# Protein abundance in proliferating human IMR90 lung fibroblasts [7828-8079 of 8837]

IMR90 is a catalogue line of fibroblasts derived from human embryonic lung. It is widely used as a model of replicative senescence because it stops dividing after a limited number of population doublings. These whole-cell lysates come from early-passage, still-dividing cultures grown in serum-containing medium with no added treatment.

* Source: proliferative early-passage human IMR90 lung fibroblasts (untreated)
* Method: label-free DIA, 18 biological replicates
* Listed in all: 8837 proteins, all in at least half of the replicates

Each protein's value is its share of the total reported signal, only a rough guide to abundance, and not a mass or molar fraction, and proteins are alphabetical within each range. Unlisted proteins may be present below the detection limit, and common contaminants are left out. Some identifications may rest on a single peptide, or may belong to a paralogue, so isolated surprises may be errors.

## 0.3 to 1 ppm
gene,name
ABCC9,ATP-binding cassette sub-family C member 9
ABHD17C,Alpha/beta hydrolase domain-containing protein 17C
ACSS3,"Acyl-CoA synthetase short-chain family member 3, mitochondrial"
ADGRA3,Adhesion G protein-coupled receptor A3
ADNP2,Activity-dependent neuroprotector homeobox protein 2
AGAP1,"Arf-GAP with GTPase, ANK repeat and PH domain-containing protein 1"
AHI1,Jouberin
AJUBA,LIM domain-containing protein ajuba
ALDH1A3,Retinaldehyde dehydrogenase 3
ALDOB,Fructose-bisphosphate aldolase B
ALKBH2,DNA oxidative demethylase ALKBH2
ALPK2,Alpha-protein kinase 2
AMACR,Alpha-methylacyl-CoA racemase
ANKS3,Ankyrin repeat and SAM domain-containing protein 3
APBA1,Amyloid-beta A4 precursor protein-binding family A member 1
APH1B,Gamma-secretase subunit APH-1B
ARHGAP32,Rho GTPase-activating protein 32
ARHGAP42,Rho GTPase-activating protein 42
ARL5A,ADP-ribosylation factor-like protein 5A
ASTE1,Single-strand DNA endonuclease ASTE1
ATG4C,Cysteine protease ATG4C
ATP10A,Phospholipid-transporting ATPase VA
BBS1,BBSome complex member BBS1
BCL3,B-cell lymphoma 3 protein
BCL9,B-cell CLL/lymphoma 9 protein
BDKRB2,B2 bradykinin receptor
BFAR,Bifunctional apoptosis regulator
BMAL1,Basic helix-loop-helix ARNT-like protein 1
BTG3,Protein BTG3
C11orf24,Uncharacterized protein C11orf24
C15orf39,Uncharacterized protein C15orf39
C15orf40,UPF0235 protein C15orf40
C18orf32,UPF0729 protein C18orf32
C1orf122,Uncharacterized protein C1orf122
C1S,Complement C1s subcomponent
C8orf88,Uncharacterized protein C8orf88
C9orf72,Guanine nucleotide exchange factor C9orf72
CALHM2,Calcium homeostasis modulator protein 2
CASS4,Cas scaffolding protein family member 4
CCDC82,Coiled-coil domain-containing protein 82
CCSER2,Serine-rich coiled-coil domain-containing protein 2
CEBPD,CCAAT/enhancer-binding protein delta
CEMIP,Cell migration-inducing and hyaluronan-binding protein
CEP152,Centrosomal protein of 152 kDa
CEP57,Centrosomal protein of 57 kDa
CHCHD4,Mitochondrial intermembrane space import and assembly protein 40
CHSY3,Chondroitin sulfate synthase 3
CLDN12,Claudin-12
CLOCK,Circadian locomoter output cycles protein kaput
COL14A1,Collagen alpha-1(XIV) chain
COMTD1,Catechol O-methyltransferase domain-containing protein 1
COP1,E3 ubiquitin-protein ligase COP1
CPED1,Cadherin-like and PC-esterase domain-containing protein 1
CPM,Carboxypeptidase M
CRYL1,Lambda-crystallin homolog
CSNK1G2,Casein kinase I isoform gamma-2
CTSF,Cathepsin F
CTSV,Cathepsin L2
DDR1,Epithelial discoidin domain-containing receptor 1
DENND5B,DENN domain-containing protein 5B
DET1,DET1 homolog
DGKH,Diacylglycerol kinase eta
DOT1L,"Histone-lysine N-methyltransferase, H3 lysine-79 specific"
DPH7,Diphthine methyltransferase
ECHDC3,"Enoyl-CoA hydratase domain-containing protein 3, mitochondrial"
EID2,EP300-interacting inhibitor of differentiation 2
EIF2AK1,Eukaryotic translation initiation factor 2-alpha kinase 1
ELN,Elastin
ERRFI1,ERBB receptor feedback inhibitor 1
ERVK3-1,
F9,Coagulation factor IX
FAM171A2,Protein FAM171A2
FANCL,E3 ubiquitin-protein ligase FANCL
FBLN2,Fibulin-2
FNTB,Protein farnesyltransferase subunit beta
FUOM,Fucose mutarotase
GBA2,Non-lysosomal glucosylceramidase
GGNBP2,Gametogenetin-binding protein 2
GPANK1,G patch domain and ankyrin repeat-containing protein 1
GPBP1L1,Vasculin-like protein 1
GPR155,Lysosomal cholesterol signaling protein
GRPR,Gastrin-releasing peptide receptor
GTPBP6,Putative GTP-binding protein 6
GTSE1,G2 and S phase-expressed protein 1
HABP2,Factor VII-activating protease
HIVEP2,Transcription factor HIVEP2
HNMT,Histamine N-methyltransferase
HROB,Homologous recombination OB-fold protein
HSD11B1,11-beta-hydroxysteroid dehydrogenase 1
HSPA1L,Heat shock 70 kDa protein 1-like
HSPBAP1,HSPB1-associated protein 1
HYAL2,Hyaluronidase-2
ICE2,Little elongation complex subunit 2
IER2,Immediate early response gene 2 protein
IFT20,Intraflagellar transport protein 20 homolog
IFT46,Intraflagellar transport protein 46 homolog
INSR,Insulin receptor
JADE1,Protein Jade-1
JAK2,Tyrosine-protein kinase JAK2
KANSL2,KAT8 regulatory NSL complex subunit 2
KCNAB2,Voltage-gated potassium channel subunit beta-2
KCTD6,BTB/POZ domain-containing protein KCTD6
KIAA0232,Uncharacterized protein KIAA0232
KIAA1549,UPF0606 protein KIAA1549
KIAA1549L,UPF0606 protein KIAA1549L
KIF18B,Kinesin-like protein KIF18B
KLF2,Krueppel-like factor 2
KLHL17,Kelch-like protein 17
KMT5C,Histone-lysine N-methyltransferase KMT5C
LBH,Protein LBH
LCOR,Ligand-dependent corepressor
LGALSL,Galectin-related protein
LIAT1,Protein LIAT1
LMO4,LIM domain transcription factor LMO4
LMTK2,Serine/threonine-protein kinase LMTK2
LNX2,Ligand of Numb protein X 2
LPIN3,Phosphatidate phosphatase LPIN3
LRIG2,Leucine-rich repeats and immunoglobulin-like domains protein 2
MAP2K5,Dual specificity mitogen-activated protein kinase kinase 5
MATN2,Matrilin-2
MLX,Max-like protein X
MMAA,"Methylmalonic aciduria type A protein, mitochondrial"
MMP9,Matrix metalloproteinase-9
MPPE1,Metallophosphoesterase 1
MSL3,MSL complex subunit 3
MVB12B,Multivesicular body subunit 12B
NCOA6,Nuclear receptor coactivator 6
NFATC3,"Nuclear factor of activated T-cells, cytoplasmic 3"
NFE2L1,Endoplasmic reticulum membrane sensor NFE2L1
NFX1,Transcriptional repressor NF-X1
NIPA1,Magnesium transporter NIPA1
NKAP,NF-kappa-B-activating protein
NR3C2,Mineralocorticoid receptor
NRIP3,Nuclear receptor-interacting protein 3
NXPE3,NXPE family member 3
NXT1,NTF2-related export protein 1
OGFOD2,2-oxoglutarate and iron-dependent oxygenase domain-containing protein 2
OGG1,N-glycosylase/DNA lyase
OIP5,Protein Mis18-beta
ORAI2,Protein orai-2
PAOX,Peroxisomal N(1)-acetyl-spermine/spermidine oxidase
PAPOLG,Poly(A) polymerase gamma
PAQR7,Membrane progestin receptor alpha
PARD6G,Partitioning defective 6 homolog gamma
PATZ1,"POZ-, AT hook-, and zinc finger-containing protein 1"
PBX1,Pre-B-cell leukemia transcription factor 1
PBX2,Pre-B-cell leukemia transcription factor 2
PCGF5,Polycomb group RING finger protein 5
PCNX1,Pecanex-like protein 1
PDCD7,Programmed cell death protein 7
PDE4B,"3',5'-cyclic-AMP phosphodiesterase 4B"
PHF12,PHD finger protein 12
PKNOX1,Homeobox protein PKNOX1
PLEKHA4,Pleckstrin homology domain-containing family A member 4
PLSCR4,Phospholipid scramblase 4
PLXNA2,Plexin-A2
PLXNB1,Plexin-B1
POTEKP,Putative beta-actin-like protein 3
PPIP5K1,Inositol hexakisphosphate and diphosphoinositol-pentakisphosphate kinase 1
PPP1R15B,Protein phosphatase 1 regulatory subunit 15B
PPP1R35,Protein phosphatase 1 regulatory subunit 35
PRKCE,Protein kinase C epsilon type
PRMT2,Protein arginine N-methyltransferase 2
PYROXD2,Pyridine nucleotide-disulfide oxidoreductase domain-containing protein 2
RAD51B,DNA repair protein RAD51 homolog 2
RAD54B,DNA repair and recombination protein RAD54B
RALGAPA2,Ral GTPase-activating protein subunit alpha-2
RASA4,Ras GTPase-activating protein 4
RBM4,RNA-binding protein 4
REL,Proto-oncogene c-Rel
RELB,Transcription factor RelB
RFNG,"Beta-1,3-N-acetylglucosaminyltransferase radical fringe"
RFX5,DNA-binding protein RFX5
RHBDF1,Inactive rhomboid protein 1
RNF169,E3 ubiquitin-protein ligase RNF169
RNF26,E3 ubiquitin-protein ligase RNF26
RNF34,E3 ubiquitin-protein ligase RNF34
RPP25,Ribonuclease P protein subunit p25
RUBCN,Run domain Beclin-1-interacting and cysteine-rich domain-containing protein
RXYLT1,Ribitol-5-phosphate xylosyltransferase 1
SAMD9L,Sterile alpha motif domain-containing protein 9-like
SBNO2,Protein strawberry notch homolog 2
SCML2,Sex comb on midleg-like protein 2
SEMA4B,Semaphorin-4B
SENP2,Sentrin-specific protease 2
SENP7,Sentrin-specific protease 7
SESN1,Sestrin-1
SHTN1,Shootin-1
SIMC1,SUMO-interacting motif-containing protein 1
SIPA1L2,Signal-induced proliferation-associated 1-like protein 2
SLC25A38,Mitochondrial glycine transporter
SLC25A44,Solute carrier family 25 member 44
SLC35C2,Solute carrier family 35 member C2
SMPD2,Sphingomyelin phosphodiesterase 2
SNAI2,Zinc finger protein SNAI2
SNX13,Sorting nexin-13
SOCS5,Suppressor of cytokine signaling 5
SPATA33,Spermatogenesis-associated protein 33
SSH2,Protein phosphatase Slingshot homolog 2
ST3GAL2,"CMP-N-acetylneuraminate-beta-galactosamide-alpha-2,3-sialyltransferase 2"
STEAP1,STEAP1 protein
STK11,Serine/threonine-protein kinase STK11
SUCO,SUN domain-containing ossification factor
SUPT3H,Transcription initiation protein SPT3 homolog
TADA2A,Transcriptional adapter 2-alpha
TADA2B,Transcriptional adapter 2-beta
TAF1,Transcription initiation factor TFIID subunit 1
TATDN2,3'-5' RNA nuclease TATDN2
TCEAL3,Transcription elongation factor A protein-like 3
TINF2,TERF1-interacting nuclear factor 2
TMCO4,Transmembrane and coiled-coil domain-containing protein 4
TMEM106A,Transmembrane protein 106A
TMEM18,Transmembrane protein 18
TMEM202,Transmembrane protein 202
TMEM219,Insulin-like growth factor-binding protein 3 receptor
TMEM231,Transmembrane protein 231
TNIP2,TNFAIP3-interacting protein 2
TOX,Thymocyte selection-associated high mobility group box protein TOX
TPCN1,Two pore channel protein 1
TPGS2,Tubulin polyglutamylase complex subunit 2
TRAF4,TNF receptor-associated factor 4
TROAP,Tastin
TRPA1,Transient receptor potential cation channel subfamily A member 1
TTC7A,Tetratricopeptide repeat protein 7A
TTF1,Transcription termination factor 1
TWNK,Twinkle mtDNA helicase
TYRO3,Tyrosine-protein kinase receptor TYRO3
TYSND1,Peroxisomal leader peptide-processing protease
UBTD2,Ubiquitin domain-containing protein 2
UCK1,Uridine-cytidine kinase 1
ULBP3,UL16-binding protein 3
USP30,Ubiquitin carboxyl-terminal hydrolase 30
USP37,Ubiquitin carboxyl-terminal hydrolase 37
UVSSA,UV-stimulated scaffold protein A
VANGL2,Vang-like protein 2
VGLL3,Transcription cofactor vestigial-like protein 3
VOPP1,WW domain binding protein VOPP1
WDSUB1,"WD repeat, SAM and U-box domain-containing protein 1"
ZBTB10,Zinc finger and BTB domain-containing protein 10
ZBTB2,Zinc finger and BTB domain-containing protein 2
ZBTB43,Zinc finger and BTB domain-containing protein 43
ZCCHC10,Zinc finger CCHC domain-containing protein 10
ZCCHC14,Zinc finger CCHC domain-containing protein 14
ZCCHC17,Zinc finger CCHC domain-containing protein 17
ZDHHC21,Palmitoyltransferase ZDHHC21
ZDHHC6,Palmitoyltransferase ZDHHC6
ZFPM2,Zinc finger protein ZFPM2
ZNF131,Zinc finger protein 131
ZNF184,Zinc finger protein 184
ZNF518B,Zinc finger protein 518B
ZNF655,Zinc finger protein 655
ZSWIM9,Uncharacterized protein ZSWIM9